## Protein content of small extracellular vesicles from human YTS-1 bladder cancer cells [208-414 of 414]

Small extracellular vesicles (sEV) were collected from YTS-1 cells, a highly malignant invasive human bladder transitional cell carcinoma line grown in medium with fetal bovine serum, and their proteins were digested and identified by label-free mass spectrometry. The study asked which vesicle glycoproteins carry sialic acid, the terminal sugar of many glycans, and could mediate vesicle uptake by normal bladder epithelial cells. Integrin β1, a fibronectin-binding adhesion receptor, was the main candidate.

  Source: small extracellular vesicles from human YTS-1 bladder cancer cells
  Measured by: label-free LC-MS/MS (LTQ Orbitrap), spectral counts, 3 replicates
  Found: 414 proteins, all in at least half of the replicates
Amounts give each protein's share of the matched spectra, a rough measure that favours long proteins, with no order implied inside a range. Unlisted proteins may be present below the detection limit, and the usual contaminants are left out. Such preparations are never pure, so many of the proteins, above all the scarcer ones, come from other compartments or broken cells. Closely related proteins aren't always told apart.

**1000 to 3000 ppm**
gene name,name,annotated in
ACTR3/ACTR3C/ACTR3B,Actin-related protein 3,cytoplasm and cytoskeleton
ANXA4,Annexin A4,zymogen granule membrane
ANXA7,Annexin A7,
ARF6,ADP-ribosylation factor 6,cytoplasm and cytosol
CHMP5,Charged multivesicular body protein 5,cytoplasm and cytosol
CNP,"2',3'-cyclic-nucleotide 3'-phosphodiesterase",membrane and melanosome
CYRIA/CYRIB,CYFIP-related Rac1 interactor A,membrane
DNPEP,Aspartyl aminopeptidase,cytoplasm
EPB41L2,Band 4.1-like protein 2,cytoplasm and cytoskeleton
FLOT1,Flotillin-1,cell membrane and endosome
GDI2,Rab GDP dissociation inhibitor beta,cytoplasm and membrane
GNA13,Guanine nucleotide-binding protein subunit alpha-13,cell membrane and melanosome
GRN,Progranulin,secreted and lysosome
H2BK1/H2BC12/H2BC12L/…,Histone H2B type 2-K1,chromosome and nucleus
ITGB3,Integrin beta-3,cell membrane and cell projection
LAT2,Linker for activation of T-cells family member 2,cell membrane
LCK/FYN/YES1/…,Tyrosine-protein kinase Lck,cell membrane and cytoplasm
NCKAP1,Nck-associated protein 1,cell membrane and cell projection
NIBAN1,Protein Niban 1,cytoplasm and membrane
NIBAN2,Protein Niban 2,cytoplasm and cytosol
PGAM2/PGAM1/PGAM4,Phosphoglycerate mutase 2,
PRDX1/PRDX4,Peroxiredoxin-1,cytoplasm and melanosome
PSMA2,Proteasome subunit alpha type-2,cytoplasm and nucleus
PSMB4,Proteasome subunit beta type-4,cytoplasm and nucleus
PVR,Poliovirus receptor,cell membrane and secreted
RAB21,Ras-related protein Rab-21,endoplasmic reticulum and Golgi
RAB29/RAB38/RAB32,Ras-related protein Rab-7L1,cell membrane and cytoplasm
RPL3,Large ribosomal subunit protein uL3,nucleus and nucleolus
RPL6,Large ribosomal subunit protein eL6,cytoplasm and cytosol
RPS4Y1/RPS4X/RPS4Y2,"Small ribosomal subunit protein eS4, Y isoform 1",
RPS6,Small ribosomal subunit protein eS6,cytoplasm and nucleus
RPS9,Small ribosomal subunit protein uS4,cytoplasm and nucleus
SERINC1,Serine incorporator 1,endoplasmic reticulum
SLC16A1,Monocarboxylate transporter 1,cell membrane and basolateral cell membrane
SLC2A1,"Solute carrier family 2, facilitated glucose transporter member 1",cell membrane and melanosome
SOD1,Superoxide dismutase [Cu-Zn],cytoplasm and nucleus
SVIP,Small VCP/p97-interacting protein,membrane and smooth endoplasmic reticulum membrane
TM9SF2,Transmembrane 9 superfamily member 2,endosome membrane and Golgi
TM9SF4,Transmembrane 9 superfamily member 4,membrane and Golgi
TPM4,Tropomyosin alpha-4 chain,cytoplasm and cytoskeleton
TSPAN14,Tetraspanin-14,cell membrane

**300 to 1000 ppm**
gene,protein name,annotated in
ABI1,Abl interactor 1,cytoplasm and nucleus
ACTA2/ACTG2/ACTC1/…,"Actin, aortic smooth muscle",cytoplasm and cytoskeleton
ACTR2,Actin-related protein 2,cytoplasm and cytoskeleton
ACVR1,Activin receptor type-1,membrane
AHCY,Adenosylhomocysteinase,cytoplasm and melanosome
AIDA,"Axin interactor, dorsalization-associated protein",
ALDH16A1,Aldehyde dehydrogenase family 16 member A1,
ALDOC,Fructose-bisphosphate aldolase C,
ANTXR2,Anthrax toxin receptor 2,cell membrane and endoplasmic reticulum
APEH,Acylamino-acid-releasing enzyme,cytoplasm
ARHGDIA,Rho GDP-dissociation inhibitor 1,cytoplasm
ARPC1B,Actin-related protein 2/3 complex subunit 1B,cytoplasm and cytoskeleton
ARPC3,Actin-related protein 2/3 complex subunit 3,cytoplasm and cytoskeleton
ARPC4,Actin-related protein 2/3 complex subunit 4,cytoplasm and cytoskeleton
ATP2B1/ATP2B2,Plasma membrane calcium-transporting ATPase 1,cell membrane and basolateral cell membrane
ATP2C1,Calcium-transporting ATPase type 2C member 1,Golgi
ATP5F1B,"ATP synthase F(1) complex subunit beta, mitochondrial",mitochondrion
ATP6V1A,V-type proton ATPase catalytic subunit A,cytoplasm and cytosol
ATP6V1B1/ATP6V1B2,"V-type proton ATPase subunit B, kidney isoform",apical cell membrane and basolateral cell membrane
B2M,Beta-2-microglobulin,secreted and cell surface
BROX,BRO1 domain-containing protein BROX,nucleus
C3,Complement C3,secreted and cell surface
CAP1,Adenylyl cyclase-associated protein 1,cell membrane
CAPG,Macrophage-capping protein,nucleus and cytoplasm
CCT2,T-complex protein 1 subunit beta,cytoplasm
CCT3,T-complex protein 1 subunit gamma,cytoplasm
CCT8,T-complex protein 1 subunit theta,cytoplasm and cytoskeleton
CD47,Leukocyte surface antigen CD47,cell membrane
CD55,Complement decay-accelerating factor,cell membrane and secreted
CD81,CD81 antigen,cell membrane and basolateral cell membrane
CFL2,Cofilin-2,nucleus and cytoplasm
CHMP6,Charged multivesicular body protein 6,endomembrane system and endosome membrane
CLMP,CXADR-like membrane protein,cell junction and tight junction
CLTA,Clathrin light chain A,cytoplasmic vesicle membrane and membrane
CORO1C,Coronin-1C,cell membrane and cell projection
COTL1,Coactosin-like protein,cytoplasm and cytoskeleton
CPNE3,Copine-3,nucleus and cytoplasm
CSNK1G2/CSNK1G1/CSNK1G3,Casein kinase I isoform gamma-2,cytoplasm and cell cortex
CSRP1,Cysteine and glycine-rich protein 1,nucleus
CSTB,Cystatin-B,cytoplasm and nucleus
CTSB,Cathepsin B,lysosome and melanosome
CTTN,Src substrate cortactin,cytoplasm and cytoskeleton
CXCL8,Interleukin-8,secreted
DAG1,Dystroglycan 1,secreted and extracellular space
DBNL,Drebrin-like protein,cytoplasm and cytoskeleton
DERA,Deoxyribose-phosphate aldolase,cytoplasm and cytoplasmic granule
EEF1G,Elongation factor 1-gamma,
EIF4B,Eukaryotic translation initiation factor 4B,
EIF4H,Eukaryotic translation initiation factor 4H,cytoplasm and perinuclear region
EPRS1,Bifunctional glutamate/proline--tRNA ligase,cytoplasm and cytosol
ERBIN,Erbin,cell junction and hemidesmosome
FKBP1A,Peptidyl-prolyl cis-trans isomerase FKBP1A,cytoplasm and cytosol
FSCN1,Fascin,cytoplasm and cytosol
GGH,Gamma-glutamyl hydrolase,secreted and extracellular space
GJC1,Gap junction gamma-1 protein,cell membrane and cell junction
GNB4,Guanine nucleotide-binding protein subunit beta-4,
GPI,Glucose-6-phosphate isomerase,cytoplasm and secreted
GPRC5A,Retinoic acid-induced protein 3,cell membrane and cytoplasmic vesicle membrane
GSTP1,Glutathione S-transferase P,cytoplasm and mitochondrion
H2AC4/H2AZ1/H2AX/…,Histone H2A type 1-B/E,nucleus and chromosome
H3C1/H3-3A/H3-4/…,Histone H3.1,nucleus and chromosome
HMGN2/HMGN3,Non-histone chromosomal protein HMG-17,nucleus and cytoplasm
HNRNPC,Heterogeneous nuclear ribonucleoproteins C1/C2,nucleus
HNRNPD,Heterogeneous nuclear ribonucleoprotein D0,nucleus and cytoplasm
HSPA5,Endoplasmic reticulum chaperone BiP,endoplasmic reticulum and melanosome
HSPD1,"60 kDa heat shock protein, mitochondrial",mitochondrion
HSPE1,"10 kDa heat shock protein, mitochondrial",mitochondrion
IGF2R,Cation-independent mannose-6-phosphate receptor,Golgi and endosome membrane
ILK,Scaffold protein ILK,cell junction and focal adhesion
KRAS,GTPase KRas,cell membrane and endomembrane system
KRT18,"Keratin, type I cytoskeletal 18",nucleus and cytoplasm
LASP1,LIM and SH3 domain protein 1,cytoplasm and cell cortex
LHFPL2,LHFPL tetraspan subfamily member 2 protein,membrane
LIMS1/LIMS2,LIM and senescent cell antigen-like-containing domain protein 1,cell junction and focal adhesion
MAGEB16/MAGEB17/MAGEB3/…,Melanoma-associated antigen B16,
MAPRE1,Microtubule-associated protein RP/EB family member 1,cytoplasm and cytoskeleton
MEAK7,MTOR-associated protein MEAK7,membrane and cytoplasm
MFGE8,Lactadherin,membrane and secreted
MIF,Macrophage migration inhibitory factor,secreted and cytoplasm
MMP14,Matrix metalloproteinase-14,cell membrane and melanosome
MPZL1,Myelin protein zero-like protein 1,membrane
MT2A/MT1E/MT1G/…,Metallothionein-2,
MTHFD1,"C-1-tetrahydrofolate synthase, cytoplasmic",cytoplasm
MVB12A,Multivesicular body subunit 12A,cytoplasm and nucleus
NAPA,Alpha-soluble NSF attachment protein,cell membrane
NCSTN,Nicastrin,membrane and cytoplasmic vesicle membrane
NECTIN3,Nectin-3,cell membrane and postsynaptic cell membrane
NEDD4L,E3 ubiquitin-protein ligase NEDD4-like,cytoplasm and Golgi
NQO1,NAD(P)H dehydrogenase [quinone] 1,cytoplasm and cytosol
PABPC1/PABPC4/PABPC1L/…,Polyadenylate-binding protein 1,cytoplasm and stress granule
PARVA,Alpha-parvin,cell junction and focal adhesion
PCBP1,Poly(rC)-binding protein 1,nucleus and cytoplasm
PDCD6,Programmed cell death protein 6,endoplasmic reticulum and cytoplasmic vesicle
PEBP1,Phosphatidylethanolamine-binding protein 1,cytoplasm
PFDN2,Prefoldin subunit 2,nucleus and cytoplasm
PFN2,Profilin-2,cytoplasm and cytoskeleton
PLAU,Urokinase-type plasminogen activator,secreted
PLXNA2/PLXNA4,Plexin-A2,cell membrane
PPP1CC,Serine/threonine-protein phosphatase PP1-gamma catalytic subunit,cytoplasm and nucleus
PSAT1,Phosphoserine aminotransferase,
PSMA4,Proteasome subunit alpha type-4,cytoplasm and nucleus
PSMA5,Proteasome subunit alpha type-5,cytoplasm and nucleus
PSMB6,Proteasome subunit beta type-6,cytoplasm and nucleus
PSMB7,Proteasome subunit beta type-7,cytoplasm and nucleus
PTP4A2/PTP4A1,Protein tyrosine phosphatase type IVA 2,cell membrane and early endosome
PTTG1IP,Pituitary tumor-transforming gene 1 protein-interacting protein,membrane and cytoplasm
RAB10,Ras-related protein Rab-10,cytoplasmic vesicle membrane and Golgi
RAB1A/RAB1C,Ras-related protein Rab-1A,Golgi and endoplasmic reticulum
RAB31/RAB22A,Ras-related protein Rab-31,Golgi and early endosome
RALA,Ras-related protein Ral-A,cell membrane and cleavage furrow
RASA3,Ras GTPase-activating protein 3,cell membrane
RBBP4,Histone-binding protein RBBP4,nucleus and chromosome
RBMXL2/RBMX/RBMXL3/…,"RNA-binding motif protein, X-linked-like-2",nucleus
RPL10/RPL10L,Large ribosomal subunit protein uL16,cytoplasm
RPL12,Large ribosomal subunit protein uL11,cytoplasm
RPL13,Large ribosomal subunit protein eL13,cytoplasm
RPL14,Large ribosomal subunit protein eL14,cytoplasm
RPL18A,Large ribosomal subunit protein eL20,cytoplasm
RPL24,Large ribosomal subunit protein eL24,cytoplasm
RPL26/RPL26L1,Large ribosomal subunit protein uL24,cytoplasm
RPL27,Large ribosomal subunit protein eL27,cytoplasm and cytosol
RPL27A,Large ribosomal subunit protein uL15,cytoplasm
RPL7,Large ribosomal subunit protein uL30,cytoplasm
RPLP0/RPLP0P6,Large ribosomal subunit protein uL10,nucleus and cytoplasm
RPS28,Small ribosomal subunit protein eS28,cytoplasm and cytosol
RPS3A,Small ribosomal subunit protein eS1,cytoplasm and nucleus
RRAS2,Ras-related protein R-Ras2,cell membrane and Golgi
S100A10,Protein S100-A10,
S100A11,Protein S100-A11,cytoplasm and nucleus
S100A9,Protein S100-A9,secreted and cytoplasm
SCAMP3,Secretory carrier-associated membrane protein 3,membrane
SERBP1,SERPINE1 mRNA-binding protein 1,cytoplasm and nucleus
SH3GL1,Endophilin-A2,cytoplasm and early endosome membrane
SLC12A2,Solute carrier family 12 member 2,basolateral cell membrane
SLC16A7,Monocarboxylate transporter 2,cell membrane and basolateral cell membrane
SLC1A4,Neutral amino acid transporter A,membrane and melanosome
SLC29A1,Equilibrative nucleoside transporter 1,basolateral cell membrane and apical cell membrane
SLC35B2,Adenosine 3'-phospho 5'-phosphosulfate transporter 1,Golgi
SLC39A6,Zinc transporter ZIP6,cell membrane and cell projection
SLC44A1,Choline transporter-like protein 1,cell membrane and mitochondrion
SLC4A2,Anion exchange protein 2,apical cell membrane and basolateral cell membrane
SPARC,SPARC,secreted and extracellular space
SPRED2/SPRED1,"Sprouty-related, EVH1 domain-containing protein 2",cell membrane and cytoplasmic vesicle
SRGAP1,SLIT-ROBO Rho GTPase-activating protein 1,
STEAP3,Metalloreductase STEAP3,endosome membrane
STOM,Stomatin,cell membrane and cytoplasm
STX4,Syntaxin-4,cell membrane and cell projection
TAGLN2,Transgelin-2,
TBC1D10B,TBC1 domain family member 10B,cytoplasm and cell membrane
TFG,Protein TFG,endoplasmic reticulum
TFPI2,Tissue factor pathway inhibitor 2,secreted
TM9SF3,Transmembrane 9 superfamily member 3,membrane
TMEM106B,Transmembrane protein 106B,late endosome membrane and lysosome
TNFRSF10B,Tumor necrosis factor receptor superfamily member 10B,membrane
TPP2,Tripeptidyl-peptidase 2,cytoplasm and nucleus
TSPAN4,Tetraspanin-4,cell membrane
TSPAN6,Tetraspanin-6,membrane
TXN,Thioredoxin,nucleus and cytoplasm
VPS28,Vacuolar protein sorting-associated protein 28 homolog,cell membrane and late endosome membrane
VPS35,Vacuolar protein sorting-associated protein 35,cytoplasm and membrane
VPS4A,Vacuolar protein sorting-associated protein 4A,late endosome membrane and midbody
VTA1,Vacuolar protein sorting-associated protein VTA1 homolog,cytoplasm and endosome membrane
WWP2/ITCH/WWP1,NEDD4-like E3 ubiquitin-protein ligase WWP2,nucleus
YBX3/YBX1/YBX2,Y-box-binding protein 3,cytoplasm and nucleus
YWHAH,14-3-3 protein eta,
YWHAQ/SFN,14-3-3 protein theta,cytoplasm